## pank4, 4'-phosphopantetheine phosphatase, Danio rerio

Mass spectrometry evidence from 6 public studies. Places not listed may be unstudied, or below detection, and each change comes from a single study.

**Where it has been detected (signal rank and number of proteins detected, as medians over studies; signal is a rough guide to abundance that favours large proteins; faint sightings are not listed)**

sperm — no. 840 of 4700 (1 study)
liver — no. 1200 of 5200 (1 study)
PAC2 cells — no. 1600 of 6400 (1 study)
ventricle — no. 1900 of 5000 (1 study)
atrium — no. 2000 of 5300 (1 study)
larval trunk — no. 3800 of 6800 (1 study)
embryo — no. 5100 of 7700 (1 study)